# Glycine max LOC100806848 Dolichyl-diphosphooligosaccharide--protein glycosyltransferase 48 kDa subunit

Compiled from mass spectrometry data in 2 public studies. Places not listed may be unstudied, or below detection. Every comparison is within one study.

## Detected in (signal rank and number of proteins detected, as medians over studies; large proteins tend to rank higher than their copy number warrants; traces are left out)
- tofu [rank 700 of 1300 (1 study)]
- miso (microbial community with Glycine max) [rank 670 of 1200 (1 study)]
- leaf [rank 1100 of 1900 (1 study)]